Myh10 (Myosin-10), Cricetulus griseus

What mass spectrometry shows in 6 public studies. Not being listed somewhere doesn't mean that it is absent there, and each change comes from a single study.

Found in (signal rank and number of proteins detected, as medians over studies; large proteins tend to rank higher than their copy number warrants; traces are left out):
CHO-K1GS cells  rank 140 of 4700 (1 study)
CHO-K1 cells  rank 120 of 3000 (5 studies, 31 to 540)
CHO cells  rank 450 of 1100 (1 study)

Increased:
CHO DP-12 cells in fed-batch suspension culture, day 6; concentrated feed (hyperosmolality) vs control medium addition, day 6: 2× (n=4)
CHO DP-12 cells in fed-batch suspension culture, day 8; concentrated feed (hyperosmolality) vs control medium addition, day 8: 1.6× (n=4)

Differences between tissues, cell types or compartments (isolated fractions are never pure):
Cricetulus griseus CHO-K1 cells; small extracellular vesicles vs soluble host cell protein, late death phase: quantified only in EV late death (n=2)